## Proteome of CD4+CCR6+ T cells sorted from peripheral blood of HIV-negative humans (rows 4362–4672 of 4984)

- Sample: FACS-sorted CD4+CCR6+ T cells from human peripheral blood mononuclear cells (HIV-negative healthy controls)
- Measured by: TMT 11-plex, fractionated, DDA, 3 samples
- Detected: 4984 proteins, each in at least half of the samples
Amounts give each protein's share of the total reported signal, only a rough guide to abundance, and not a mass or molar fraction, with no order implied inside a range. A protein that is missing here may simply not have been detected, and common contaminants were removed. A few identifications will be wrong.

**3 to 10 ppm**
- ABAT
- ABL1
- ACHE
- ACY1
- ADAMTSL4
- ADGRG1
- AFG2B
- AFTPH
- AHCYL2
- AK1
- ALG6
- ALOX12
- ALOX5
- ANKLE2
- ANKZF1
- APBB1
- APOD
- APOM
- ARB2A
- ARL14EP
- ARMC6
- ASCC2
- ATF7IP
- ATG4B
- ATP6AP1
- ATP6V1D
- AZU1
- BCAP29
- BLOC1S2
- BLOC1S6
- BOLA1
- BRAP
- BRAT1
- BRD7
- BRI3BP
- BRMS1
- BTAF1
- BTN3A2
- BUD13
- C19orf25
- C1orf52
- C2orf49
- C5orf22
- CAMK1
- CARMIL1
- CASC3
- CASP2
- CBLB
- CCDC137
- CCDC69
- CDC23
- CDK11B
- CEMIP2
- CEP128
- CEP350
- CHCHD6
- CHD1
- CHL1
- CLCC1
- CLIC5
- CNMD
- COG3
- COG8
- CRELD1
- CRTAC1
- CRTC3
- CSNK1D
- CSTF2T
- DBN1
- DCTN5
- DDX19A
- DDX31
- DDX51
- DENND4B
- DFFB
- DHX35
- DIPK2A
- DLG3
- DSN1
- DUS3L
- EBP
- EHD2
- EHMT1
- EIF1AD
- ELL
- EMC3
- EMC7
- EMSY
- EPX
- ERCC2
- EZH1
- FAM76B
- FAM98A
- FCF1
- FNDC3A
- FSCN1
- FXR2
- GATC
- GGACT
- GIGYF1
- GLCCI1
- GLE1
- GLMN
- GOLM2
- GOLPH3L
- GTF2A1
- GTF2E1
- GTF3C1
- GTF3C3
- GTPBP6
- H3C15
- HACD4
- HBG1
- HCFC2
- HDAC7
- HEXIM1
- HINT3
- HLA-DQB1
- HNRNPA1L3
- HSF1
- HSP90AA2P
- HSPA2
- HTRA2
- IDNK
- IL2RG
- INTS7
- IPO8
- IRGQ
- ITK
- KAT6A
- KIFBP
- KIN
- KLF12
- KLF2
- L3MBTL3
- LDAH
- LENG8
- LIFR
- LIG1
- LIMD1
- LIN7C
- LMAN2L
- LOC402624
- LRRC14
- LXN
- MAD2L1
- MAEA
- MAN2B2
- MANBA
- MAPK8
- MARCHF5
- MAST3
- MCM3AP
- MDP1
- MED14
- MED15
- MED22
- MED25
- METTL1
- MIEF1
- MIF4GD
- MNAT1
- MNT
- MON1B
- MPDU1
- MRPL10
- MRPL20
- MRPL40
- MRPL55
- MRPS14
- MRPS18B
- MSRB2
- MT-ND4
- MTFP1
- MTMR14
- MYH2
- NDC1
- NEDD9
- NEFL
- NEIL2
- NFATC2IP
- NFIC
- NGDN
- NGLY1
- NHSL2
- NKAP
- NKIRAS2
- NSD3
- NSMAF
- NSUN4
- NT5E
- NUDT9
- NVL
- OSBPL7
- OXLD1
- P3H1
- P4HA1
- PAXIP1
- PEX3
- PGAM4
- PHAX
- PHF8
- PHKG2
- PIH1D1
- PIK3CA
- PIK3CB
- PIP4K2B
- PLEKHF2
- PLEKHG3
- PMS2
- POLR1G
- POLR3A
- POP4
- PPHLN1
- PRAM1
- PRPF18
- PRUNE1
- PTEN
- PTGR2
- PTMA
- PTPRS
- QSOX2
- RAB11FIP5
- RAB37
- RAB4A
- RAF1
- RBM4B
- RDH13
- RETREG3
- RNF123
- RPAP1
- RPF1
- RPL26
- RPUSD2
- SAAL1
- SCRN1
- SEL1L
- SERPINC1
- SFXN2
- SH2D2A
- SHKBP1
- SLC16A1
- SLC16A3
- SLC25A19
- SLC25A40
- SLC30A5
- SLC4A7
- SLMAP
- SMG1
- SMG8
- SNX15
- SP3
- SPON1
- SPON2
- STARD10
- STARD3
- STARD7
- SUGP2
- SURF1
- SUZ12
- SWAP70
- SYTL4
- TADA3
- TAF12
- TAF6L
- TAF7
- TARS3
- TBCE
- TBL1X
- TK2
- TMCO1
- TMED3
- TMEM205
- TMEM30A
- TMUB1
- TRAPPC12
- TRAPPC2L
- TRIM33
- TRIM5
- TRIM65
- TSC22D3
- TSPYL2
- TTC27
- TTC5
- TTF2
- UBAP1
- UBE2E2
- UBE2L5
- URI1
- USP3
- UTP3
- VPS41
- VPS51
- VTI1B
- WAC
- WDR47
- WDR48
- YME1L1
- YTHDF2
- ZBTB11
- ZC3H11B
- ZCCHC17
- ZFP91
- ZKSCAN5
- ZMIZ2
- ZMYM3
- ZMYND11
- ZNF318
- ZNF330
- ZNF362
- ZNF501